Mycobacterium marinum MMAR_2894 PE family protein

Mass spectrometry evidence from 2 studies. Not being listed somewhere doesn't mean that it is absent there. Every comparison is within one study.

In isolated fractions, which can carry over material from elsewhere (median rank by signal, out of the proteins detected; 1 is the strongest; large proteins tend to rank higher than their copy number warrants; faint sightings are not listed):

• cultured cells, culture medium; #210 of 1800 (1 study)
• cultured cells, cell surface; #340 of 1500 (1 study)

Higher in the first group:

• pecA/pecB/pecC triple frameshift mutant vs wild type [surface-associated protein fraction (Genapol X-080 extract) of Mycobacterium marinum cultures]: 2.4x (n=3)